# ETV5, ETS translocation variant 5 in Homo sapiens

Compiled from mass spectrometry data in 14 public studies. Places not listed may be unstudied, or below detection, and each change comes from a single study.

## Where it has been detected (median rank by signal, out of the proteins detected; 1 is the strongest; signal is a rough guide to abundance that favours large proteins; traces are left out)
* melanoma cells  rank 3600 of 7400 (1 study)
* PSN1 cells  rank 6200 of 8900 (1 study)

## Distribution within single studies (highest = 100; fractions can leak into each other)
* NALL-1 cells 100, COG-LL-355h cells 51, SUP-B15 cells 49, MHH-CALL-2 cells 46, down to ALL-SIL cells 5

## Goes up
* Torin plus CK2 inhibitor vs Torin alone, in cultured human cells (FamC set): 1.6× (n=4)
* Torin plus ATR inhibitor vs Torin alone, in cultured human cells (FamC set): 1.5× (n=4)
* acetaminophen plus interleukin-6 vs interleukin-6 alone, in human HepG2 hepatoma cells: quantified only in IL-6 + APAP (n=3)
* acetaminophen vs DMSO vehicle, in human HepG2 hepatoma cells: quantified only in APAP (n=3)
* 8 uM Bortezomib (4 h) vs untreated, proliferative cells, in human IMR90 lung fibroblasts: quantified only in Prolif. + Bortezomib (n=4)
* erdafitinib-resistant vs parental, in human JMSU1 bladder cancer cells: quantified only in resistant (n=3)

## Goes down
* IFNγ (250 U/ml, 48 h) vs untreated, in human MD55A3 melanoma cells: quantified only in Untreated (n=2)
* compound T (48 h) vs DMSO, in human PC3 cells: 1.7× (n=3)

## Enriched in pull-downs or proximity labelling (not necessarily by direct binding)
* C/EBPα p30-BirA vs BirA alone, in neutravidin pull-downs of biotinylated proteins from human NB4 cells expressing BirA ligase: quantified only in p30-BirA (n=4)

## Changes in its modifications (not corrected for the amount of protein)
* S223 phosphorylation (P41161): 10% serum (10 min) vs untreated, in human ML-1 cells: 3.8× higher (n=4)
* S248 phosphorylation (P41161): 10% serum (10 min) vs untreated, in human cardiac myocytes (HCM) in culture: 2.1× higher (n=4)
* S248 phosphorylation (P41161): 10% serum (10 min) vs untreated, in human DLD-1 cells: 3.2× higher (n=4)
* S248 phosphorylation (P41161): 10% serum (10 min) vs untreated, in human ML-1 cells: 3.4× higher (n=4)
* S248 phosphorylation (P41161): USP7 inhibitor (2 h) vs untreated, in human retinal pigment epithelial cells: 1.4× higher (n=3)
* S248 phosphorylation (P41161): DYRK1A(WT)-SFB overexpression vs parental, in human RPE-1 retinal pigment epithelial cells: 1.4× lower (n=4)
* S248 phosphorylation (P41161): kinase-dead DYRK1A(K188R)-SFB vs wild-type DYRK1A-SFB overexpression, in human RPE-1 retinal pigment epithelial cells: 1.8× higher (n=4)
* S248 phosphorylation (P41161): trametinib (1 µM, 2 h) vs DMSO, in human WM239a melanoma cells stably expressing BRAF V600E: 3.5× lower (n=4)